Zinc finger CCCH domain-containing protein 14 (ZC3H14) in Gallus gallus

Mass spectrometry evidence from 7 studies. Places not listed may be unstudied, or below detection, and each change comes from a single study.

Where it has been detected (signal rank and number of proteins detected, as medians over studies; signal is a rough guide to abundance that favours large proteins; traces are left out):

* bursa of Fabricius (Gallus gallus with Reticuloendotheliosis virus) | no. 810 of 5600 (1 study)
* DT40 cells | no. 1800 of 5100 (2 studies, 1200 to 2400)
* midbrain | no. 3300 of 5800 (1 study)
* chondrogenic micromass culture | no. 3700 of 5900 (1 study)
* brain | no. 4000 of 6300 (1 study)

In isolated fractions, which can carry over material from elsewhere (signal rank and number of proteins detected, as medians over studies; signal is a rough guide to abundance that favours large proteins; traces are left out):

* DT40 cells, chromatin | no. 400 of 4200 (1 study)

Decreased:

* day 15 vs day 1 of chondrogenic culture — chondrogenic micromass cultures from chicken embryonic limb bud chondroprogenitor cells — quantified only in Day 1 (n=3)
* day 6 vs day 1 of chondrogenic culture — chondrogenic micromass cultures from chicken embryonic limb bud chondroprogenitor cells — 3.1x (n=3)

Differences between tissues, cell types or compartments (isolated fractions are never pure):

* migrasomes (collagen) vs cell body — Gallus gallus embryo cells — 1.6x lower (n=3)
* migrasomes (trypsin) vs cell body — Gallus gallus embryo cells — 1.8x lower (n=2)